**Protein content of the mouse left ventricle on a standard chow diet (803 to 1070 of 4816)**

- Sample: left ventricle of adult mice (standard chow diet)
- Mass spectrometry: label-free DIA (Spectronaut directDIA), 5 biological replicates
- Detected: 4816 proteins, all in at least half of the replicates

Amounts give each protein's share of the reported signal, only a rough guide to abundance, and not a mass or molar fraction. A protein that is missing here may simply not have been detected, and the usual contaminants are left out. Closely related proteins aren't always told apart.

803. Mylk3 Myosin light chain kinase 3 [Q3UIZ8]: 49 ppm
804. Lasp1 LIM and SH3 domain protein 1 [Q61792]: 49 ppm
805. Arl6ip5 PRA1 family protein 3 [Q8R5J9]: 49 ppm
806. Shmt2 Serine hydroxymethyltransferase, mitochondrial [Q9CZN7]: 49 ppm
807. Pura Transcriptional activator protein Pur-alpha [P42669]: 49 ppm
808. Dnajc30 DnaJ homolog subfamily C member 30, mitochondrial [P59041]: 49 ppm
809. Etfrf1 Electron transfer flavoprotein regulatory factor 1 [Q91V16]: 49 ppm
810. Rmdn1 Regulator of microtubule dynamics protein 1 [Q9DCV4]: 49 ppm
811. Txlnb Beta-taxilin [Q8VBT1]: 49 ppm
812. Echdc2 Enoyl-CoA hydratase domain-containing protein 2, mitochondrial [Q3TLP5]: 49 ppm
813. P4hb Protein disulfide-isomerase [P09103]: 49 ppm
814. Calr Calreticulin [P14211]: 49 ppm
815. Gcsh Glycine cleavage system H protein, mitochondrial [Q91WK5]: 49 ppm
816. Gnas Guanine nucleotide-binding protein G(s) subunit alpha isoforms short [P63094]: 49 ppm
817. Rack1 Small ribosomal subunit protein RACK1 [P68040]: 49 ppm
818. Lmnb1 Lamin-B1 [P14733]: 48 ppm
819. Hccs Holocytochrome c-type synthase [P53702]: 48 ppm
820. Hnrnpab Heterogeneous nuclear ribonucleoprotein A/B [Q99020]: 48 ppm
821. Ociad1 OCIA domain-containing protein 1 [Q9CRD0]: 48 ppm
822. Qki KH domain-containing RNA-binding protein QKI [Q9QYS9]: 48 ppm
823. Echdc3 Enoyl-CoA hydratase domain-containing protein 3, mitochondrial [Q9D7J9]: 48 ppm
824. Taco1 Translational activator of cytochrome c oxidase 1 [Q8K0Z7]: 48 ppm
825. Ugp2 UTP--glucose-1-phosphate uridylyltransferase [Q91ZJ5]: 48 ppm
826. Psmb1 Proteasome subunit beta type-1 [O09061]: 48 ppm
827. Asrgl1 Isoaspartyl peptidase/L-asparaginase [Q8C0M9]: 48 ppm
828. Nono Non-POU domain-containing octamer-binding protein [Q99K48]: 47 ppm
829. Hsp90aa1 Heat shock protein HSP 90-alpha [P07901]: 47 ppm
830. Ctnna1 Catenin alpha-1 [P26231]: 47 ppm
831. Btf3l4 Transcription factor BTF3 homolog 4 [Q9CQH7]: 47 ppm
832. Txndc17 Thioredoxin domain-containing protein 17 [Q9CQM5]: 47 ppm
833. Glud1 Glutamate dehydrogenase 1, mitochondrial [P26443]: 47 ppm
834. Mapre2 Microtubule-associated protein RP/EB family member 2 [Q8R001]: 47 ppm
835. Tmem11 Transmembrane protein 11, mitochondrial [Q8BK08]: 47 ppm
836. Mt-Cyb Cytochrome b [P00158]: 47 ppm
837. Me3 NADP-dependent malic enzyme, mitochondrial [Q8BMF3]: 47 ppm
838. Wars1 Tryptophan--tRNA ligase, cytoplasmic [P32921]: 46 ppm
839. Prxl2a Peroxiredoxin-like 2A [Q9CYH2]: 46 ppm
840. Isoc1 Isochorismatase domain-containing protein 1 [Q91V64]: 46 ppm
841. Paics Bifunctional phosphoribosylaminoimidazole carboxylase/phosphoribosylaminoimidazole succinocarboxamide synthetase [Q9DCL9]: 46 ppm
842. Speg SPEG complex locus [E9QQ25]: 46 ppm
843. Hgs Hepatocyte growth factor-regulated tyrosine kinase substrate [Q99LI8]: 46 ppm
844. Atpaf1 ATP synthase mitochondrial F1 complex assembly factor 1 [Q811I0]: 46 ppm
845. Dmac2l ATP synthase subunit s, mitochondrial [Q9CRA7]: 46 ppm
846. Pdpr Pyruvate dehydrogenase phosphatase regulatory subunit, mitochondrial [Q7TSQ8]: 46 ppm
847. Glod4 Glyoxalase domain-containing protein 4 [Q9CPV4]: 45 ppm
848. Acot9 Acyl-coenzyme A thioesterase 9, mitochondrial [Q9R0X4]: 45 ppm
849. Perm1 PGC-1 and ERR-induced regulator in muscle protein 1 [Q149B8]: 45 ppm
850. Hsph1 Heat shock protein 105 kDa [Q61699]: 45 ppm
851. Dtna Dystrobrevin [A0A1Y7VJN9]: 45 ppm
852. Ppp1r3a Protein phosphatase 1 regulatory subunit 3A [Q99MR9]: 45 ppm
853. Psme4 Proteasome activator complex subunit 4 [Q5SSW2]: 45 ppm
854. Myh10 Myosin-10 [Q61879]: 45 ppm
855. Mapt Microtubule-associated protein [A2A5Y6]: 45 ppm
856. Septin11 Septin-11 [Q8C1B7]: 45 ppm
857. Pdlim1 PDZ and LIM domain protein 1 [O70400]: 45 ppm
858. Trdn Triadin [E9Q9K5]: 45 ppm
859. Eno2 Gamma-enolase [P17183]: 45 ppm
860. Tmem205 Transmembrane protein 205 [Q91XE8]: 45 ppm
861. Higd1a HIG1 domain family member 1A, mitochondrial [Q9JLR9]: 44 ppm
862. Mlycd Malonyl-CoA decarboxylase, mitochondrial [Q99J39]: 44 ppm
863. Cmbl Carboxymethylenebutenolidase homolog [Q8R1G2]: 44 ppm
864. Ethe1 Persulfide dioxygenase ETHE1, mitochondrial [Q9DCM0]: 44 ppm
865. Ighg2c Immunoglobulin heavy constant gamma 2C [A0A0A6YY53]: 44 ppm
866. Agk Acylglycerol kinase, mitochondrial [Q9ESW4]: 44 ppm
867. Abcb8 Mitochondrial potassium channel ATP-binding subunit [Q9CXJ4]: 43 ppm
868. Bckdk Branched-chain alpha-ketoacid dehydrogenase kinase [O55028]: 43 ppm
869. Psmb2 Proteasome subunit beta type-2 [Q9R1P3]: 43 ppm
870. Rad23b UV excision repair protein RAD23 homolog B [P54728]: 43 ppm
871. Eloc Elongin-C [A0A087WQE6]: 43 ppm
872. Apoa4 Apolipoprotein A-IV [P06728]: 43 ppm
873. Itga7 Integrin alpha-7 [Q61738]: 43 ppm
874. Nqo2 Ribosyldihydronicotinamide dehydrogenase [quinone] [Q9JI75]: 43 ppm
875. Mylk Myosin light chain kinase, smooth muscle [B1B1A8]: 43 ppm
876. Nt5c3a Cytosolic 5'-nucleotidase 3A [Q9D020]: 43 ppm
877. Lars2 Probable leucine--tRNA ligase, mitochondrial [Q8VDC0]: 43 ppm
878. Srsf2 Serine/arginine-rich splicing factor 2 [Q62093]: 43 ppm
879. Mrpl11 Large ribosomal subunit protein uL11m [Q9CQF0]: 43 ppm
880. Lmo7 LIM domain only 7 [E9PYF4]: 43 ppm
881. Ncl Nucleolin [P09405]: 43 ppm
882. Psma7 Proteasome subunit alpha type-7 [Q9Z2U0]: 43 ppm
883. Rpl4 Large ribosomal subunit protein uL4 [Q9D8E6]: 43 ppm
884. Rpl35a Large ribosomal subunit protein eL33 [O55142]: 43 ppm
885. Abhd11 sn-1-specific diacylglycerol lipase ABHD11 [Q8K4F5]: 43 ppm
886. Vamp2 Vesicle-associated membrane protein 2 [P63044]: 42 ppm
887. Flna Filamin-A [Q8BTM8]: 42 ppm
888. Rap1gds1 Rap1 GTPase-GDP dissociation stimulator 1 [E9Q912]: 42 ppm
889. Dync1li1 Cytoplasmic dynein 1 light intermediate chain 1 [Q8R1Q8]: 42 ppm
890. Fbp2 Fructose-1,6-bisphosphatase isozyme 2 [P70695]: 42 ppm
891. Fam210a Protein FAM210A [Q8BGY7]: 42 ppm
892. Atp1b3 Sodium/potassium-transporting ATPase subunit beta-3 [P97370]: 42 ppm
893. Psmc1 26S proteasome regulatory subunit 4 [P62192]: 42 ppm
894. Pcbp1 Poly(rC)-binding protein 1 [P60335]: 42 ppm
895. Amacr Alpha-methylacyl-CoA racemase [O09174]: 42 ppm
896. Ttc38 Tetratricopeptide repeat protein 38 [A3KMP2]: 42 ppm
897. Nfs1 Cysteine desulfurase [Q9Z1J3]: 42 ppm
898. Psmd3 26S proteasome non-ATPase regulatory subunit 3 [P14685]: 42 ppm
899. Fkbp4 Peptidyl-prolyl cis-trans isomerase FKBP4 [P30416]: 42 ppm
900. Glrx Glutaredoxin-1 [Q9QUH0]: 41 ppm
901. Srsf1 Serine/arginine-rich splicing factor 1 [Q6PDM2]: 41 ppm
902. Eif2s1 Eukaryotic translation initiation factor 2 subunit 1 [Q6ZWX6]: 41 ppm
903. Cmpk1 UMP-CMP kinase [Q9DBP5]: 41 ppm
904. Tha1 L-threonine aldolase [Q6XPS7]: 41 ppm
905. Osbp Oxysterol-binding protein 1 [Q3B7Z2]: 41 ppm
906. Pmpca Mitochondrial-processing peptidase subunit alpha [Q9DC61]: 41 ppm
907. Tpm3 Tropomyosin 3, gamma [E9Q7Q3]: 41 ppm
908. Papln Papilin [Q9EPX2]: 41 ppm
909. Rala Ras-related protein Ral-A [P63321]: 41 ppm
910. Popdc1 Popeye domain-containing protein 1 [Q9ES83]: 41 ppm
911. Chchd10 Coiled-coil-helix-coiled-coil-helix domain containing 10 [Q7TNL9]: 41 ppm
912. Rab11b Ras-related protein Rab-11B [P46638]: 41 ppm
913. Ppm1a Protein phosphatase 1A [P49443]: 41 ppm
914. Gpt Alanine aminotransferase 1 [Q8QZR5]: 41 ppm
915. Cisd3 CDGSH iron-sulfur domain-containing protein 3, mitochondrial [B1AR13]: 41 ppm
916. Iba57 Iron-sulfur cluster assembly factor IBA57, mitochondrial [Q8CAK1]: 41 ppm
917. Cndp2 Cytosolic non-specific dipeptidase [Q9D1A2]: 41 ppm
918. Mfn1 Mitofusin-1 [Q811U4]: 41 ppm
919. Ca4 Carbonic anhydrase 4 [Q64444]: 40 ppm
920. Dnaja3 DnaJ homolog subfamily A member 3, mitochondrial [Q99M87]: 40 ppm
921. Clpp ATP-dependent Clp protease proteolytic subunit, mitochondrial [O88696]: 40 ppm
922. Lamp2 Lysosome-associated membrane glycoprotein 2 [P17047]: 40 ppm
923. Pgp Glycerol-3-phosphate phosphatase [Q8CHP8]: 40 ppm
924. Synpo2 Synaptopodin-2 [Q91YE8]: 40 ppm
925. Glul Glutamine synthetase [P15105]: 40 ppm
926. Oxnad1 Oxidoreductase NAD-binding domain-containing protein 1 [Q8VE38]: 40 ppm
927. Suox Sulfite oxidase, mitochondrial [Q8R086]: 40 ppm
928. Psmd13 26S proteasome non-ATPase regulatory subunit 13 [Q9WVJ2]: 40 ppm
929. Xdh Xanthine dehydrogenase/oxidase [Q00519]: 40 ppm
930. Iars2 Isoleucine--tRNA ligase, mitochondrial [Q8BIJ6]: 40 ppm
931. Actg2 Actin, aortic smooth muscle [A0A0U1RQ96]: 40 ppm
932. Hax1 HCLS1-associated protein X-1 [O35387]: 40 ppm
933. Tinagl1 Tubulointerstitial nephritis antigen-like [Q99JR5]: 40 ppm
934. Cald1 Caldesmon 1 [E9QA15]: 39 ppm
935. Rpl21 Large ribosomal subunit protein eL21 [O09167]: 39 ppm
936. Actr1b Beta-centractin [Q8R5C5]: 39 ppm
937. Ywhaq 14-3-3 protein theta [P68254]: 39 ppm
938. Ptgds Prostaglandin-H2 D-isomerase [O09114]: 39 ppm
939. Ahnak2 AHNAK nucleoprotein 2 [A0A7N9VR94]: 39 ppm
940. Clic1 Chloride intracellular channel protein 1 [Q9Z1Q5]: 39 ppm
941. Hscb HscB iron-sulfur cluster co-chaperone [A0A0R4J0T0]: 39 ppm
942. Cltc Clathrin heavy chain 1 [Q68FD5]: 39 ppm
943. Nrap Nebulin-related-anchoring protein [Q80XB4]: 39 ppm
944. Pgd 6-phosphogluconate dehydrogenase, decarboxylating [Q9DCD0]: 39 ppm
945. Col6a6 Collagen alpha-6(VI) chain [Q8C6K9]: 39 ppm
946. Rras2 Ras-related protein R-Ras2 [P62071]: 39 ppm
947. Ctnnb1 Catenin beta-1 [Q02248]: 39 ppm
948. Sspn Sarcospan [Q62147]: 38 ppm
949. Cap2 Adenylyl cyclase-associated protein 2 [Q9CYT6]: 38 ppm
950. Arhgef2 Rho guanine nucleotide exchange factor 2 [Q60875]: 38 ppm
951. Dpysl3 Dihydropyrimidinase-like 3 [E9PWE8]: 38 ppm
952. Stoml2 Stomatin-like protein 2, mitochondrial [Q99JB2]: 38 ppm
953. Gyg1 Glycogenin-1 [Q9R062]: 38 ppm
954. Ptrh2 Peptidyl-tRNA hydrolase 2, mitochondrial [Q8R2Y8]: 38 ppm
955. Ablim1 Actin-binding LIM protein 1 [E9Q9C1]: 38 ppm
956. Lta4h Leukotriene A-4 hydrolase [P24527]: 38 ppm
957. Kng2 Kininogen 2 [Q6S9I0]: 38 ppm
958. Mtch1 Mitochondrial carrier homolog 1 [Q791T5]: 38 ppm
959. Anp32b Acidic leucine-rich nuclear phosphoprotein 32 family member B [Q9EST5]: 38 ppm
960. Mrpl3 Large ribosomal subunit protein uL3m [Q99N95]: 38 ppm
961. Nmnat3 Nicotinamide/nicotinic acid mononucleotide adenylyltransferase 3 [Q99JR6]: 38 ppm
962. Hp1bp3 Heterochromatin protein 1-binding protein 3 [Q3TEA8]: 38 ppm
963. Sh3bgr SH3 domain-binding glutamic acid-rich protein [Q9WUZ7]: 38 ppm
964. Agpat3 1-acyl-sn-glycerol-3-phosphate acyltransferase gamma [Q9D517]: 38 ppm
965. Aimp1 Aminoacyl tRNA synthase complex-interacting multifunctional protein 1 [P31230]: 38 ppm
966. Clic4 Chloride intracellular channel protein 4 [Q9QYB1]: 38 ppm
967. Col5a1 Collagen alpha-1(V) chain [O88207]: 38 ppm
968. Gc Vitamin D-binding protein [P21614]: 38 ppm
969. Dync1i2 Cytoplasmic dynein 1 intermediate chain 2 [O88487]: 38 ppm
970. Cd99 CD99 antigen [Q8VCN6]: 37 ppm
971. Cpox Oxygen-dependent coproporphyrinogen-III oxidase, mitochondrial [P36552]: 37 ppm
972. Pdk4 [Pyruvate dehydrogenase (acetyl-transferring)] kinase isozyme 4, mitochondrial [O70571]: 37 ppm
973. Timm8b Mitochondrial import inner membrane translocase subunit Tim8 B [P62077]: 37 ppm
974. Ppp1r7 Protein phosphatase 1 regulatory subunit 7 [Q3UM45]: 37 ppm
975. S100a10 Protein S100-A10 [P08207]: 37 ppm
976. Mrpl23 Large ribosomal subunit protein uL23m [O35972]: 37 ppm
977. Rpl18a Large ribosomal subunit protein eL20 [P62717]: 37 ppm
978. Rpl9 Large ribosomal subunit protein uL6 [P51410]: 37 ppm
979. Gart Trifunctional purine biosynthetic protein adenosine-3 [Q64737]: 37 ppm
980. Psmb6 Proteasome subunit beta type-6 [Q60692]: 37 ppm
981. Psmd6 26S proteasome non-ATPase regulatory subunit 6 [Q99JI4]: 37 ppm
982. Tln1 Talin-1 [P26039]: 37 ppm
983. Sco1 Protein SCO1 homolog, mitochondrial [Q5SUC9]: 37 ppm
984. G3bp2 Ras GTPase-activating protein-binding protein 2 [P97379]: 37 ppm
985. Srsf3 Serine/arginine-rich splicing factor 3 [P84104]: 36 ppm
986. Apoe Apolipoprotein E [P08226]: 36 ppm
987. Hnrnpr Heterogeneous nuclear ribonucleoprotein R [Q8VHM5]: 36 ppm
988. Arpc4 Actin-related protein 2/3 complex subunit 4 [P59999]: 36 ppm
989. Cbr1 Carbonyl reductase [NADPH] 1 [P48758]: 36 ppm
990. Eif4h Eukaryotic translation initiation factor 4H [Q9WUK2]: 36 ppm
991. Sar1a Small COPII coat GTPase SAR1A [Q99JZ4]: 36 ppm
992. Lmod2 Leiomodin-2 [Q3UHZ5]: 36 ppm
993. Rtcb RNA-splicing ligase RtcB homolog [Q99LF4]: 36 ppm
994. Palld Palladin [Q9ET54]: 36 ppm
995. Sacm1l Phosphatidylinositol-3-phosphatase SAC1 [Q9EP69]: 36 ppm
996. Sri Sorcin [Q6P069]: 36 ppm
997. F2 Prothrombin [P19221]: 36 ppm
998. Akap1 A-kinase anchor protein 1, mitochondrial [O08715]: 36 ppm
999. Arpc3 Actin-related protein 2/3 complex subunit 3 [Q9JM76]: 36 ppm
1000. Mrpl41 Large ribosomal subunit protein mL41 [Q9CQN7]: 36 ppm
1001. Tomm6 Mitochondrial import receptor subunit TOM6 homolog [Q9CQN3]: 36 ppm
1002. Asph Aspartyl/asparaginyl beta-hydroxylase [Q8BSY0]: 36 ppm
1003. Ppif Peptidyl-prolyl cis-trans isomerase F, mitochondrial [Q99KR7]: 36 ppm
1004. Anxa11 Annexin A11 [P97384]: 36 ppm
1005. Cyb5r1 NADH-cytochrome b5 reductase 1 [Q9DB73]: 36 ppm
1006. Pa2g4 Proliferation-associated protein 2G4 [P50580]: 36 ppm
1007. Hdgf Heparin binding growth factor [A0AA74KSY4]: 36 ppm
1008. Sf3b2 Splicing factor 3B subunit 2 [Q3UJB0]: 36 ppm
1009. Psmc4 26S proteasome regulatory subunit 6B [P54775]: 36 ppm
1010. Gk Glycerol kinase [Q64516]: 35 ppm
1011. Ak2 Adenylate kinase 2, mitochondrial [Q9WTP6]: 35 ppm
1012. Hrg Histidine-rich glycoprotein [Q9ESB3]: 35 ppm
1013. Rps27 Small ribosomal subunit protein eS27 [Q6ZWU9]: 35 ppm
1014. Lman2 Vesicular integral-membrane protein VIP36 [Q9DBH5]: 35 ppm
1015. Psma5 Proteasome subunit alpha type-5 [Q9Z2U1]: 35 ppm
1016. Septin7 Septin [E9Q1G8]: 35 ppm
1017. Cct4 T-complex protein 1 subunit delta [P80315]: 35 ppm
1018. Lrrc39 Leucine-rich repeat-containing protein 39 [Q8BGI7]: 35 ppm
1019. Tom1 Target of Myb1 membrane trafficking protein [O88746]: 35 ppm
1020. Ufm1 Ubiquitin-fold modifier 1 [P61961]: 35 ppm
1021. Tpp1 Tripeptidyl-peptidase 1 [O89023]: 35 ppm
1022. Nudt2 Bis(5'-nucleosyl)-tetraphosphatase [asymmetrical] [P56380]: 35 ppm
1023. Psmd11 26S proteasome non-ATPase regulatory subunit 11 [Q8BG32]: 35 ppm
1024. Srsf7 Serine/arginine-rich splicing factor 7 [Q8BL97]: 35 ppm
1025. Palmd Palmdelphin [A0A0R4J0J0]: 35 ppm
1026. Kars1 Lysine--tRNA ligase [Q99MN1]: 35 ppm
1027. Eif4b Eukaryotic translation initiation factor 4B [Q8BGD9]: 35 ppm
1028. Itpa Inosine triphosphate pyrophosphatase [Q9D892]: 35 ppm
1029. Dlg1 Disks large homolog 1 [Q811D0]: 35 ppm
1030. Tmed4 Transmembrane emp24 domain-containing protein 4 [Q8R1V4]: 35 ppm
1031. Dag1 Dystroglycan 1 [Q62165]: 35 ppm
1032. Memo1 Protein MEMO1 [Q91VH6]: 34 ppm
1033. Acacb Acetyl-CoA carboxylase 2 [E9Q4Z2]: 34 ppm
1034. Ddah2 Putative hydrolase DDAH2 [Q99LD8]: 34 ppm
1035. Eln Elastin [P54320]: 34 ppm
1036. Gars1 Glycine--tRNA ligase [Q9CZD3]: 34 ppm
1037. Dnajc11 DnaJ homolog subfamily C member 11 [Q5U458]: 34 ppm
1038. Ca2 Carbonic anhydrase 2 [P00920]: 34 ppm
1039. Uqcc4 Ubiquinol-cytochrome c reductase complex assembly factor 4 [Q6RUT7]: 34 ppm
1040. Impa1 Inositol-1-monophosphatase [Q924B0]: 34 ppm
1041. Iars1 Isoleucine--tRNA ligase, cytoplasmic [Q8BU30]: 34 ppm
1042. Hdhd2 Haloacid dehalogenase-like hydrolase domain-containing protein 2 [Q3UGR5]: 34 ppm
1043. Nol3 Nucleolar protein 3 [Q9D1X0]: 34 ppm
1044. Psmc3 26S proteasome regulatory subunit 6A [O88685]: 34 ppm
1045. Rps7 Small ribosomal subunit protein eS7 [P62082]: 34 ppm
1046. Gmpr GMP reductase 1 [Q9DCZ1]: 34 ppm
1047. Erh Enhancer of rudimentary homolog [P84089]: 34 ppm
1048. Myo1c Unconventional myosin-Ic [Q9WTI7]: 34 ppm
1049. Slc8a1 Sodium/calcium exchanger 1 [G3X9J1]: 34 ppm
1050. Lamb2 Laminin subunit beta-2 [Q61292]: 34 ppm
1051. Coa3 Cytochrome c oxidase assembly factor 3 homolog, mitochondrial [Q9D2R6]: 34 ppm
1052. Eif1 Eukaryotic translation initiation factor 1 [P48024]: 34 ppm
1053. Bzw2 eIF5-mimic protein 1 [Q91VK1]: 34 ppm
1054. Capza1 F-actin-capping protein subunit alpha [Q5RKN9]: 33 ppm
1055. Hdlbp Vigilin [Q8VDJ3]: 33 ppm
1056. Tmem186 Transmembrane protein 186 [Q9CR76]: 33 ppm
1057. Mapre1 Microtubule-associated protein RP/EB family member 1 [Q61166]: 33 ppm
1058. Pabpc1 Polyadenylate-binding protein 1 [P29341]: 33 ppm
1059. Apip Methylthioribulose-1-phosphate dehydratase [Q9WVQ5]: 33 ppm
1060. Eif3k Eukaryotic translation initiation factor 3 subunit K [Q9DBZ5]: 33 ppm
1061. Mtarc2 Mitochondrial amidoxime reducing component 2 [Q922Q1]: 33 ppm
1062. Spag9 C-Jun-amino-terminal kinase-interacting protein 4 [Q58A65]: 33 ppm
1063. Sar1b Small COPII coat GTPase SAR1B [Q9CQC9]: 33 ppm
1064. Ptpa Serine/threonine-protein phosphatase 2A activator [P58389]: 33 ppm
1065. Rab10 Ras-related protein Rab-10 [P61027]: 33 ppm
1066. Mrpl37 Large ribosomal subunit protein mL37 [Q921S7]: 33 ppm
1067. Rbm38 RNA-binding protein 38 [Q62176]: 33 ppm
1068. Dmd Dystrophin [P11531]: 33 ppm
1069. Myzap Myocardial zonula adherens protein [Q3UIJ9]: 33 ppm
1070. Arf5 ADP-ribosylation factor 5 [P84084]: 33 ppm